Putative signal transduction histidine kinase (PA14_04660) in Pseudomonas aeruginosa

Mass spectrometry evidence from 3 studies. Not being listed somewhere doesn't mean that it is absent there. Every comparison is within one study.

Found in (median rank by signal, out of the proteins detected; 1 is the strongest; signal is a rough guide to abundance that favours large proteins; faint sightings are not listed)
  cultured cells: no. 2000 of 3600 (2 studies, 1500 to 2500)

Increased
  Pseudomonas aeruginosa UCBPP-PA14 cells in MOPS minimal medium; nutrient-replete growth vs 48 h nitrogen starvation: 1.7× (n=4)
  Pseudomonas aeruginosa PA14 liquid cultures; 3 h vs 1 h of growth: 1.6× (n=4)

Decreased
  Pseudomonas aeruginosa PA14 liquid cultures; 6 h vs 1 h of growth: 1.8× (n=4)